**Mesocricetus auratus Fkbp2 (peptidylprolyl isomerase)**

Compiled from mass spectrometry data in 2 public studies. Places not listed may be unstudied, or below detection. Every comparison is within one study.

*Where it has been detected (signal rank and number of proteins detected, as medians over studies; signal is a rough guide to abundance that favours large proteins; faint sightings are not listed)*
inferior colliculus — rank 930 of 5000 (1 study)
BHK-21 cells — rank 1200 of 7000 (1 study)

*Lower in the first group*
4 °C cold exposure vs 37 °C — hamster BHK-21 fibroblast cells — 1.4-fold (n=4)